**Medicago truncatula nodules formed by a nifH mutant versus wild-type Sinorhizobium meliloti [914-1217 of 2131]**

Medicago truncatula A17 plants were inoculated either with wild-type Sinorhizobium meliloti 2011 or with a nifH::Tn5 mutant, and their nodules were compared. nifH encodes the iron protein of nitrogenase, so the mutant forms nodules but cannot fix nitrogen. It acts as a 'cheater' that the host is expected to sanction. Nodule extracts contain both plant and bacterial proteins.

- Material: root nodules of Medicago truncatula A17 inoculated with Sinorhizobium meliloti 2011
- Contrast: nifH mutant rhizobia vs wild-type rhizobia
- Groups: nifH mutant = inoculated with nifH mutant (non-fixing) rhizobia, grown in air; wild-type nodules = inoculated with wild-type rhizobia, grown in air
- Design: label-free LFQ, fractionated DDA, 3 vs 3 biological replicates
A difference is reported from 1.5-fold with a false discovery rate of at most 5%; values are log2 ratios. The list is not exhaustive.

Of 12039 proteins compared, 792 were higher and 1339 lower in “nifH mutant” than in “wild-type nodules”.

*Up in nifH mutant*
gene_or_accession	description	matched_species	log2_fold_change	replicates_agreeing
MTR_1g088260	DUF538 family protein	Medicago truncatula	+0.8	3/3
G7JC45	E3 ubiquitin-protein ligase RGLG2-like protein	Medicago truncatula	+0.8	3/3
MTR_2g102670	Drug resistance transporter-like ABC domain protein	Medicago truncatula	+0.8	3/3
11426040	4-coumarate:CoA ligase-like protein	Medicago truncatula	+0.8	3/3
11433233	Putative UDP-glucuronate 4-epimerase	Medicago truncatula	+0.8	3/3
11421813	Putative ATPase, AAA-type, core, AAA-type ATPase domain-containing protein	Medicago truncatula	+0.8	3/3
G7IFT4	LRR receptor-like kinase	Medicago truncatula	+0.8	3/3
fbaB	putative fructose-bisphosphate aldolase class I	Sinorhizobium meliloti	+0.8	3/3
A0A072U9A9	Putative SPX domain, major facilitator superfamily	Medicago truncatula	+0.8	3/3
flaB	Flagellin B	Sinorhizobium meliloti	+0.8	3/3
G7IPG3	Cysteine-rich RLK (Receptor-like kinase) protein	Medicago truncatula	+0.8	3/3
MTR_3g118390	Chitinase (Class I) / Hevein	Medicago truncatula	+0.8	3/3
25483077	Core-2/I-branching enzyme	Medicago truncatula	+0.8	3/3
11440447	Dirigent protein	Medicago truncatula	+0.8	3/3
25494393	Glycerol-3-phosphate acyltransferase	Medicago truncatula	+0.8	3/3
11409052	Plant invertase/pectin methylesterase inhibitor	Medicago truncatula	+0.8	3/3
A0A072USZ7	Endo-1,3-1,4-beta-D-glucanase-like protein	Medicago truncatula	+0.8	3/3
G7I4H1	Patatin	Medicago truncatula	+0.8	3/3
11446076	Putative small GTPase superfamily, P-loop containing nucleoside triphosphate hydrolase	Medicago truncatula	+0.8	3/3
A0A072UHY2	Haloacid dehalogenase-like hydrolase	Medicago truncatula	+0.8	3/3
mtbC	Putative dimethylamine corrinoid protein	Sinorhizobium meliloti	+0.8	3/3
11419655	E3 ubiquitin-protein ligase orthrus-like protein	Medicago truncatula	+0.8	3/3
11417630	Leucine zipper transcription factor	Medicago truncatula	+0.8	3/3
11414304	HXXXD-type acyl-transferase family protein	Medicago truncatula	+0.8	3/3
ID:35973306	putative transmembrane protein	Sinorhizobium meliloti	+0.8	3/3
A0A072V448	Arginine and glutamate-rich protein	Medicago truncatula	+0.8	3/3
25484636	Chitinase / Hevein / PR-4 / Wheatwin2	Medicago truncatula	+0.8	3/3
B7FJR2	Craniofacial development protein	Medicago truncatula	+0.8	3/3
G7JY00	Putative ureide permease	Medicago truncatula	+0.8	3/3
11445287	Sulfotransferase	Medicago truncatula	+0.8	3/3
25500804	1-aminocyclopropane-1-carboxylate oxidase-like protein	Medicago truncatula	+0.8	3/3
G7IEF4	Phenazine biosynthesis PhzC/PhzF family protein	Medicago truncatula	+0.8	3/3
11443951	Cytochrome P450 family protein	Medicago truncatula	+0.8	2/2
G7JLL1	Pathogenesis-related protein bet V I family protein	Medicago truncatula	+0.8	3/3
MTR_8g088760	Cysteine-rich RLK (Receptor-like kinase) protein	Medicago truncatula	+0.8	3/3
11446204	Glutathione S-transferase-like protein	Medicago truncatula	+0.8	3/3
25484718	Hepatocellular carcinoma-associated antigen 59	Medicago truncatula	+0.8	3/3
eda2	putative KHG/KDPG aldolase	Sinorhizobium meliloti	+0.8	3/3
A0A072V126	GATA transcription factor	Medicago truncatula	+0.8	3/3
11410113	Putative soyasapogenol B glucuronide galactosyltransferase	Medicago truncatula	+0.8	3/3
MLO1	MLO-like protein	Medicago truncatula	+0.8	3/3
MTR_8g040490	Sulfotransferase	Medicago truncatula	+0.8	3/3
A0A072U7M1	C4-dicarboxylate transporter/malic acid transporter	Medicago truncatula	+0.8	3/3
11420052	Disease-resistance response protein	Medicago truncatula	+0.8	3/3
ID:35968150	hypothetical protein,may be a DNA-binding transcription factor	Sinorhizobium meliloti	+0.8	3/3
11439989	Putative mitochondrial carrier protein	Medicago truncatula	+0.8	3/3
11420239	Embryo-specific protein	Medicago truncatula	+0.8	3/3
25493297	Putative mitochondrial carrier domain-containing protein	Medicago truncatula	+0.8	3/3
25493509	Carbohydrate-binding protein of the ER protein	Medicago truncatula	+0.8	3/3
11426310	CAP, cysteine-rich secretory protein, antigen 5	Medicago truncatula	+0.8	3/3
MTR_8g009535	Gamma-thionin family protein	Medicago truncatula	+0.8	3/3
25487273	Calcium-binding EF-hand protein	Medicago truncatula	+0.8	3/3
A0A072VIE1	Transmembrane protein, putative	Medicago truncatula	+0.8	3/3
G7IBZ0	Putative sterol 3-beta-glucosyltransferase	Medicago truncatula	+0.8	3/3
MTR_8g102770	Protein phosphatase 1 regulatory subunit 7	Medicago truncatula	+0.8	3/3
11406643	Putative acetyltransferase A, auxiliary subunit	Medicago truncatula	+0.8	3/3
11405444	Indole-3-acetic acid-amido synthetase	Medicago truncatula	+0.8	3/3
11416574	Cytochrome P450 family 71 protein	Medicago truncatula	+0.8	3/3
Q6XQM5	Nicotinate phosphoribosyltransferase	Medicago truncatula	+0.8	3/3
A0A072UDF8	Bark storage-like protein	Medicago truncatula	+0.8	3/3
G7IGQ0	Putative Rhodanese-like domain-containing protein	Medicago truncatula	+0.8	3/3
11406382	Callose synthase-like protein	Medicago truncatula	+0.8	3/3
25490265	DnaJ domain-containing protein	Medicago truncatula	+0.8	3/3
MTR_3g437740	Nudix hydrolase-like protein	Medicago truncatula	+0.8	3/3
MTP1	Cation efflux protein/zinc transporter	Medicago truncatula	+0.8	3/3
11441033	Patellin-3 protein	Medicago truncatula	+0.8	3/3
A0A072UGS7	Calcium-transporting ATPase	Medicago truncatula	+0.7	3/3
eccH2	Putative enoyl-CoA hydratase	Sinorhizobium meliloti	+0.7	3/3
A0A072U2M0	G1-like protein	Medicago truncatula	+0.7	3/3
11434756	PRA1 family protein	Medicago truncatula	+0.7	3/3
11420442	Dehydrin	Medicago truncatula	+0.7	3/3
11429020	Putative dihydrofolate reductase	Medicago truncatula	+0.7	3/3
G7IEE2	Small nuclear ribonucleoprotein Sm D1	Medicago truncatula	+0.7	3/3
11424908	Beta-xylosidase/alpha-L-arabinofuranosidase-like protein	Medicago truncatula	+0.7	3/3
11411561	Plant-specific B3-DNA-binding domain protein	Medicago truncatula	+0.7	3/3
11433421	PHD finger alfin-like protein	Medicago truncatula	+0.7	3/3
25493819	GDSL-like lipase/acylhydrolase	Medicago truncatula	+0.7	3/3
G7KW49	Esterase/lipase/thioesterase family protein	Medicago truncatula	+0.7	3/3
25484036	Phosphatidic acid phosphatase (PAP2) family protein	Medicago truncatula	+0.7	3/3
A0A072U2V9	Kinase 1B	Medicago truncatula	+0.7	3/3
25495719	Glycosyltransferase	Medicago truncatula	+0.7	3/3
A0A072VPP5	Aldo/keto reductase family oxidoreductase	Medicago truncatula	+0.7	3/3
ID:35937672	TRAP-type transporter,periplasmic solute-binding protein	Sinorhizobium meliloti	+0.7	3/3
11405441	Putative alpha/Beta hydrolase, strigolactone esterase D14 family	Medicago truncatula	+0.7	2/2
A0A072TIM1	CRT (Chloroquine-resistance transporter)-like transporter, putative	Medicago truncatula	+0.7	3/3
25482767	Caffeic acid O-methyltransferase	Medicago truncatula	+0.7	3/3
11435322	LRR receptor-like kinase	Medicago truncatula	+0.7	3/3
11441325	RALF-like protein	Medicago truncatula	+0.7	3/3
11442979	Cationic amino acid transporter 2, vacuolar protein	Medicago truncatula	+0.7	3/3
ftsZ1	Cell division protein	Sinorhizobium meliloti	+0.7	3/3
MTR_6g079660	Putative aminoacyltransferase, E1 ubiquitin-activating enzyme	Medicago truncatula	+0.7	3/3
25481973	Putative aminoacyltransferase, E1 ubiquitin-activating enzyme	Medicago truncatula	+0.7	3/3
25493068	Cytochrome P450 family flavone synthase	Medicago truncatula	+0.7	3/3
11420295	Hsp20/alpha crystallin family protein	Medicago truncatula	+0.7	3/3
25497288	Late embryogenesis abundant protein	Medicago truncatula	+0.7	3/3
ID:35916806	ABC transporter,ATP-binding protein	Sinorhizobium meliloti	+0.7	3/3
MTR_4g128240	Rubisco methyltransferase family protein	Medicago truncatula	+0.7	3/3
25493442	Putative cysteine alpha-hairpin motif superfamily	Medicago truncatula	+0.7	3/3
MTR_1g040195	Benzyl alcohol O-benzoyltransferase	Medicago truncatula	+0.7	3/3
25496290	Peroxidase	Medicago truncatula	+0.7	3/3
G7KHM7	Putative universal stress protein A	Medicago truncatula	+0.7	3/3
25485014	Oxidoreductase family, NAD-binding rossmann fold protein	Medicago truncatula	+0.7	3/3
MTR_1g088190	Endoglucanase	Medicago truncatula	+0.7	3/3
25494677	Flavonol synthase/flavanone 3-hydroxylase	Medicago truncatula	+0.7	3/3
G8A026	Calcium ion-binding protein	Medicago truncatula	+0.7	3/3
11424230	DNA-binding storekeeper protein-related transcriptional regulator, putative	Medicago truncatula	+0.7	3/3
G7K9T6	50S ribosomal L9-like protein	Medicago truncatula	+0.7	3/3
25500921	GDSL-like lipase/acylhydrolase	Medicago truncatula	+0.7	3/3
MTR_1g035190	Cytochrome P450 family 71 protein	Medicago truncatula	+0.7	3/3
G7IPB4	NADH-ubiquinone oxidoreductase complex I, 21 kDa subunit	Medicago truncatula	+0.7	3/3
11408587	Patatin	Medicago truncatula	+0.7	3/3
A0A072VQ01	MEF2BNB-like protein	Medicago truncatula	+0.7	3/3
B7FHL7	Aldo/keto reductase family oxidoreductase	Medicago truncatula	+0.7	3/3
25493356	Reticuline oxidase-like protein	Medicago truncatula	+0.7	3/3
25499585	Flavin-containing monooxygenase	Medicago truncatula	+0.7	3/3
11407898	Putative sodium/solute symporter	Medicago truncatula	+0.7	3/3
11407110	Cinnamoyl-CoA reductase-like protein	Medicago truncatula	+0.7	3/3
A0A072UXI6	Calmodulin-binding receptor-like cytoplasmic kinase	Medicago truncatula	+0.7	3/3
25482002	DUF1639 family protein	Medicago truncatula	+0.7	3/3
11416497	Phosphoenolpyruvate carboxykinase	Medicago truncatula	+0.7	3/3
11428337	Peroxidase	Medicago truncatula	+0.7	3/3
11407481	Cytochrome b561 and DOMON domain-containing protein	Medicago truncatula	+0.7	3/3
11409009	2OG-Fe(II) oxygenase family oxidoreductase	Medicago truncatula	+0.7	3/3
11423180	LATD/NIP	Medicago truncatula	+0.7	3/3
ID:35936493	hypothetical protein,possibly exported	Sinorhizobium meliloti	+0.7	3/3
11409419	Glutathione S-transferase, amino-terminal domain protein	Medicago truncatula	+0.7	3/3
11408752	ABC transporter B family protein	Medicago truncatula	+0.7	3/3
I3T0Y2	Glutathione S-transferase tau	Medicago truncatula	+0.7	3/3
G7K3N3	Lactoylglutathione lyase/glyoxalase I family protein	Medicago truncatula	+0.7	3/3
11433210	Glutamate dehydrogenase	Medicago truncatula	+0.7	3/3
11443966	Annexin D8	Medicago truncatula	+0.7	3/3
rsiA2	Anti-sigma factor	Sinorhizobium meliloti	+0.7	3/3
G7KKL6	NBS-LRR resistance protein	Medicago truncatula	+0.7	3/3
11445757	Secretory carrier-associated membrane protein	Medicago truncatula	+0.7	3/3
A0A072VLS6	Eukaryotic aspartyl protease family protein	Medicago truncatula	+0.7	3/3
25492254	Bifunctional nitrilase/nitrile hydratase NIT4B	Medicago truncatula	+0.7	3/3
ID:35968782	Putative penicillin-binding protein	Sinorhizobium meliloti	+0.7	3/3
25484194	S-(hydroxymethyl)glutathione dehydrogenase	Medicago truncatula	+0.7	3/3
G7IJ71	Receptor-like kinase	Medicago truncatula	+0.7	3/3
11441719	Peroxiredoxin	Medicago truncatula	+0.7	3/3
11416562	Ubiquinol oxidase	Medicago truncatula	+0.7	3/3
G7JQ35	Pti1-like kinase	Medicago truncatula	+0.7	3/3
CYP81E7	Isoflavone 2'-hydroxylase	Medicago truncatula	+0.7	3/3
GGPPS	Geranylgeranyl pyrophosphate synthase	Medicago truncatula	+0.7	3/3
G7KC21	Major intrinsic protein (MIP) family transporter	Medicago truncatula	+0.7	3/3
25488300	Cytochrome P450 family protein	Medicago truncatula	+0.7	3/3
25494052	Glycosyltransferase	Medicago truncatula	+0.7	3/3
A0A072VJY0	Phenazine biosynthesis PhzC/PhzF family protein	Medicago truncatula	+0.7	3/3
25502799	Uncharacterized protein	Medicago truncatula	+0.7	3/3
11419688	ABC transporter B family protein	Medicago truncatula	+0.7	3/3
MTR_2g013680	Transmembrane protein, putative	Medicago truncatula	+0.7	3/3
11422868	Putative diaminohydroxyphosphoribosylaminopyrimidine deaminase	Medicago truncatula	+0.7	3/3

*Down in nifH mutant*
id	description	matched_species	log2_fold_change	replicates_agreeing
11422411	Putative STAR protein, homodimerization region	Medicago truncatula	-1.1	3/3
pfs	Putative MTA/SAH nucleosidase P46	Sinorhizobium meliloti	-1.1	3/3
MTR_1g012620	Myosin heavy chain-like protein	Medicago truncatula	-1.1	3/3
25490143	Malic enzyme	Medicago truncatula	-1.0	2/2
prfA	putative peptide chain release factor 1 (RF-1) protein	Sinorhizobium meliloti	-1.0	3/3
trpD	putative anthranilate phosphoribosyltransferase	Sinorhizobium meliloti	-1.0	3/3
25483712	Transmembrane protein, putative	Medicago truncatula	-1.0	3/3
ID:35968199	Putative ATP-binding ABC transporter	Sinorhizobium meliloti	-1.0	3/3
dppF1	Oligopeptide ABC transporter,ATP-binding component	Sinorhizobium meliloti	-1.0	3/3
ID:35966711	hypothetical protein	Sinorhizobium meliloti	-1.0	2/2
ID:35967206	Putative hydrolase	Sinorhizobium meliloti	-1.0	3/3
ID:35936685	hypothetical protein	Sinorhizobium meliloti	-1.0	3/3
sqdB	UDP-sulfoquinovose synthase	Sinorhizobium meliloti	-1.0	3/3
ilvB1	Putative acetolactate synthase isozyme I large subunit	Sinorhizobium meliloti	-1.0	3/3
ID:35936511	Putative choline uptake ABC transporter periplasmic solute-binding protein precursor	Sinorhizobium meliloti	-1.0	3/3
MTR_0032s0170	Nodule Cysteine-Rich (NCR) secreted peptide	Medicago truncatula	-1.0	3/3
11438465	Putative peptide-N(4)-(N-acetyl-beta-glucosaminyl)asparagine amidase	Medicago truncatula	-1.0	3/3
thiC	Putative thiamine biosynthesis protein	Sinorhizobium meliloti	-1.0	3/3
11430014	Cytochrome C oxidase subunit 5b	Medicago truncatula	-1.0	3/3
ID:35966724	putative NAD/NADP dependent oxidoreductase	Sinorhizobium meliloti	-1.0	3/3
maf	Putative septum formation protein	Sinorhizobium meliloti	-1.0	3/3
25492721	Lipid transfer protein	Medicago truncatula	-1.0	3/3
aat	Leucyl/phenylalanyl-tRNA--protein transferase	Sinorhizobium meliloti	-1.0	3/3
rkpA	Putative fatty acid synthase	Sinorhizobium meliloti	-1.0	3/3
fixP2	FixP2 Diheme c-type cytochrome	Sinorhizobium meliloti	-1.0	3/3
dnaG	putative DNA primase	Sinorhizobium meliloti	-1.0	3/3
cfa1	Putative cyclopropane-fatty-acyl-phospholipid synthase	Sinorhizobium meliloti	-1.0	3/3
ID:35918864	hypothetical protein	Sinorhizobium meliloti	-1.0	3/3
MTR_1g093850	CHUP1-like protein	Medicago truncatula	-1.0	3/3
11436765	Protein DETOXIFICATION	Medicago truncatula	-1.0	3/3
ID:35936499	Aldehyde dehydrogenase (NAD+)	Sinorhizobium meliloti	-1.0	3/3
carA	putative carbamoyl-phosphate synthetase,glutamine-hydrolyzing protein	Sinorhizobium meliloti	-1.0	3/3
mnmE	putative tRNA modification GTPase	Sinorhizobium meliloti	-1.0	3/3
thrS	putative threonyl-tRNA synthetase	Sinorhizobium meliloti	-1.0	3/3
ID:35968427	Hypothetical protein	Sinorhizobium meliloti	-1.0	3/3
11424246	3(2),5-bisphosphate nucleotidase	Medicago truncatula	-1.0	3/3
LB8	Leghemoglobin 8	Medicago truncatula	-1.0	3/3
lpxD	putative UDP-3-O-3-hydroxymyristoyl glucosamine N-acyltransferase	Sinorhizobium meliloti	-1.0	3/3
11420162	Serine hydroxymethyltransferase	Medicago truncatula	-1.0	2/2
ID:35973264	Putative periplasmic binding ABC transporter	Sinorhizobium meliloti	-1.0	3/3
25502038	Carboxy-terminal region remorin	Medicago truncatula	-1.0	3/3
pheAa	Putative chorismate mutase	Sinorhizobium meliloti	-1.0	3/3
ID:35967126	hypothetical protein	Sinorhizobium meliloti	-1.0	3/3
ID:35969097	Amino acid deaminase	Sinorhizobium meliloti	-1.0	3/3
11414515	Uncharacterized protein	Medicago truncatula	-1.0	3/3
guaB	putative inosine-5-monophosphate dehydrogenase	Sinorhizobium meliloti	-1.0	3/3
Q2HVW7	Embryo-specific 3	Medicago truncatula	-1.0	3/3
ID:35965681	putative signal peptide protein	Sinorhizobium meliloti	-1.0	3/3
ndk	putative nucleoside diphosphate kinase	Sinorhizobium meliloti	-1.0	3/3
dnaQ	putative DNA polymerase III,epsilon chain	Sinorhizobium meliloti	-1.0	3/3
thiG	Putative thiamine biosynthesis protein	Sinorhizobium meliloti	-1.0	3/3
prmA	Putative ribosomal protein L11 methyltransferase	Sinorhizobium meliloti	-1.0	3/3
25491540	Copper transporter	Medicago truncatula	-1.0	3/3
ID:35966278	hypothetical protein	Sinorhizobium meliloti	-1.0	3/3
25493754	Mitochondrial inner membrane translocase subunit Tim17/Tim22/Tim23/peroxisomal protein PMP24	Medicago truncatula	-1.0	2/2
ID:35936282	Putative sulfate uptake ABC transporter,periplasmic solute-binding protein	Sinorhizobium meliloti	-1.0	3/3
hisI	Putative phosphoribosyl-AMP cyclohydrolase	Sinorhizobium meliloti	-1.0	3/3
ID:35920322	Transcriptional regulator,GntR family	Sinorhizobium meliloti	-1.0	3/3
surE	5-nucleotidase SurE	Sinorhizobium meliloti	-1.0	3/3
ptrB	putative protease II oligopeptidase B hydrolase serine protease	Sinorhizobium meliloti	-1.0	3/3
htpG	putative chaperonine,heat shock hsp90 proteins family	Sinorhizobium meliloti	-1.0	3/3
dnaE1	putative DNA polymerase III,alpha chain	Sinorhizobium meliloti	-1.0	3/3
engA	Putative GTP-binding protein	Sinorhizobium meliloti	-1.0	3/3
ID:35967187	hypothetical protein	Sinorhizobium meliloti	-1.0	3/3
ID:35967916	Putative transmembrane protein	Sinorhizobium meliloti	-1.0	3/3
rpsP	putative 30S ribosomal protein S16	Sinorhizobium meliloti	-1.0	3/3
ID:35966474	HAD-superfamily hydrolase	Sinorhizobium meliloti	-1.0	3/3
ureA	Urease gamma subunit	Sinorhizobium meliloti	-1.0	3/3
ID:35966699	hypothetical protein	Sinorhizobium meliloti	-1.0	3/3
ID:35967163	Hypothetical protein	Sinorhizobium meliloti	-1.0	3/3
miaB	putative tRNA-i(6)A37 modification enzyme,2-methylthioadenine synthetase	Sinorhizobium meliloti	-1.0	3/3
ribB	putative 3,4-dihydroxy-2-butanone 4-phosphate synthase	Sinorhizobium meliloti	-1.0	3/3
ID:35967295	Conserved hypothetical signal peptide protein	Sinorhizobium meliloti	-1.0	3/3
ID:35936787	Putative galactose ABC transporter,periplasmic solute-binding protein	Sinorhizobium meliloti	-1.0	3/3
MTR_4g094360	WAT1-related protein	Medicago truncatula	-1.0	3/3
ID:35967900	hypothetical protein	Sinorhizobium meliloti	-1.0	3/3
exoB	UDP glucose 4-epimerase	Sinorhizobium meliloti	-1.0	3/3
GLB3-1	Group 2 truncated hemoglobin 3-1	Medicago truncatula	-1.0	3/3
11413286	Pectate lyase	Medicago truncatula	-1.0	3/3
plsX	Putative fatty acid/phospholipid synthesis protein	Sinorhizobium meliloti	-1.0	3/3
A0A072VNG3	Protoporphyrinogen oxidase	Medicago truncatula	-1.0	3/3
ID:35967081	hypothetical protein	Sinorhizobium meliloti	-1.0	3/3
25484855	Putative immunoglobulin E-set, protein-tyrosine phosphatase, phosphoglucan phosphatase DSP4	Medicago truncatula	-1.0	3/3
guaA	putative GMP synthase glutamine-hydrolyzing protein	Sinorhizobium meliloti	-1.0	3/3
xthA3	Putative exodeoxyribonuclease III	Sinorhizobium meliloti	-1.0	3/3
11426814	Cytochrome C oxidase, subunit VIb family protein	Medicago truncatula	-1.0	3/3
fabF2	putative 3-oxoacyl-ACP synthase II	Sinorhizobium meliloti	-1.0	3/3
ID:35968247	Putative hydrolase	Sinorhizobium meliloti	-1.0	3/3
ID:35965785	hypothetical protein	Sinorhizobium meliloti	-1.0	3/3
aglA	putative alpha-glucosidase	Sinorhizobium meliloti	-1.0	3/3
ID:35968468	Sensor histidine kinase	Sinorhizobium meliloti	-1.0	3/3
ID:35973390	Transcription regulator LysR family	Sinorhizobium meliloti	-1.0	3/3
ID:35936270	hypothetical protein	Sinorhizobium meliloti	-1.0	3/3
ID:35937306	hypothetical protein	Sinorhizobium meliloti	-1.0	3/3
11416313	Lorelei-like-GPI-anchored protein	Medicago truncatula	-1.0	2/2
hisE	putative phosphoribosyl-ATP pyrophosphatase	Sinorhizobium meliloti	-1.0	3/3
aroK	Putative shikimate kinase I	Sinorhizobium meliloti	-1.0	3/3
ID:35916529	hypothetical protein	Sinorhizobium meliloti	-1.0	3/3
proA	putative gamma-glutamyl phosphate reductase	Sinorhizobium meliloti	-1.0	3/3
metG	putative methionyl-tRNA synthetase	Sinorhizobium meliloti	-1.0	3/3
G7KCX1	GTP-binding protein HflX	Medicago truncatula	-1.0	2/2
fixP1	FixP1 di-heme c-type cytochrome	Sinorhizobium meliloti	-1.0	3/3
rluC	putative ribosomal large subunit pseudouridine synthase C	Sinorhizobium meliloti	-1.0	3/3
ID:35917868	Transcriptional regulator,GntR family	Sinorhizobium meliloti	-1.0	3/3
25492896	Putative transcription factor E2F-DP family	Medicago truncatula	-1.0	3/3
groEL3	60 kDa chaperonin	Sinorhizobium meliloti	-1.0	3/3
ID:35966812	hypothetical protein	Sinorhizobium meliloti	-1.0	3/3
ID:35934556	Hypothetical protein	Sinorhizobium meliloti	-1.0	3/3
ID:35966343	putative transcriptional regulator	Sinorhizobium meliloti	-1.0	3/3
11445637	Glucan endo-1,3-beta-glucosidase-like protein	Medicago truncatula	-1.0	3/3
glyS	putative glycyl-tRNA synthetase beta chain	Sinorhizobium meliloti	-1.0	3/3
ID:35937358	Putative transcriptional regulator,sorC family protein	Sinorhizobium meliloti	-1.0	2/2
gph2	Putative phosphoglycolate phosphatase	Sinorhizobium meliloti	-1.0	3/3
MTR_1g042910	Nodule Cysteine-Rich (NCR) secreted peptide	Medicago truncatula	-1.0	2/2
cgtA	Putative GTP-binding protein	Sinorhizobium meliloti	-1.0	3/3
G7L3I2	NAD(P)-binding rossmann-fold protein	Medicago truncatula	-1.0	3/3
hslO	33 kDa chaperonin,Hsp33 protein	Sinorhizobium meliloti	-1.0	3/3
11421956	CAP, cysteine-rich secretory protein, antigen 5	Medicago truncatula	-1.0	3/3
ID:35966279	putative carboxymethylenebutenolidase	Sinorhizobium meliloti	-1.0	3/3
ID:35965757	putative sigma54 modulation protein	Sinorhizobium meliloti	-1.0	3/3
exoK	Licheninase	Sinorhizobium meliloti	-1.0	3/3
ID:35965604	D-isomer specific 2-hydroxyacid dehydrogenase family protein	Sinorhizobium meliloti	-1.0	3/3
gldA	putative glycerol dehydrogenase	Sinorhizobium meliloti	-1.0	3/3
ID:35968665	Putative allantoin and other purine derivative ABC transporter,ATP-binding component	Sinorhizobium meliloti	-0.9	3/3
ID:35937334	hypothetical protein	Sinorhizobium meliloti	-0.9	3/3
25485973	Putative cysteamine dioxygenase	Medicago truncatula	-0.9	3/3
ID:35966854	hypothetical protein	Sinorhizobium meliloti	-0.9	3/3
merA1	Putative mercuric reductase	Sinorhizobium meliloti	-0.9	2/2
G7KDD0	LRR receptor-like kinase	Medicago truncatula	-0.9	3/3
gltA	Citrate synthase	Sinorhizobium meliloti	-0.9	3/3
gabT	Putative 4-aminobutyrate aminotransferase	Sinorhizobium meliloti	-0.9	3/3
25482554	Microtubule-associated protein 70-1	Medicago truncatula	-0.9	3/3
ID:35968702	Putative acetyltransferase	Sinorhizobium meliloti	-0.9	3/3
ID:35967258	Deoxyguanosinetriphosphate triphosphohydrolase	Sinorhizobium meliloti	-0.9	3/3
ID:35968178	Putative ATP-binding ABC transporter	Sinorhizobium meliloti	-0.9	3/3
ID:35969126	Putative sugar isomerase	Sinorhizobium meliloti	-0.9	3/3
MTR_5g061800	Nodule Cysteine-Rich (NCR) secreted peptide	Medicago truncatula	-0.9	2/2
ureD	putative urease accessory protein	Sinorhizobium meliloti	-0.9	3/3
msrA3	Peptide methionine sulfoxide reductase	Sinorhizobium meliloti	-0.9	3/3
ID:35965825	hypothetical protein	Sinorhizobium meliloti	-0.9	3/3
ID:35966989	Aminotransferase	Sinorhizobium meliloti	-0.9	3/3
katA	Catalase	Sinorhizobium meliloti	-0.9	3/3
repA3	putative replication protein	Sinorhizobium meliloti	-0.9	3/3
rlmN	Putative ribosomal RNA large subunit methyltransferase N	Sinorhizobium meliloti	-0.9	3/3
xerD	putative integrase/recombinase DNA recombination protein	Sinorhizobium meliloti	-0.9	3/3
djlA	DnaJ-like protein	Sinorhizobium meliloti	-0.9	3/3
purH	putative bifunctional protein	Sinorhizobium meliloti	-0.9	3/3
11432039	Serine-rich protein	Medicago truncatula	-0.9	3/3
ddhB	Putative CDP-glucose 4,6-dehydratase	Sinorhizobium meliloti	-0.9	3/3
argF1	putative ornithine carbamoyltransferase	Sinorhizobium meliloti	-0.9	3/3
G7JJ54	Acyl-CoA-binding domain protein	Medicago truncatula	-0.9	3/3
11415881	Nitrate reductase	Medicago truncatula	-0.9	3/3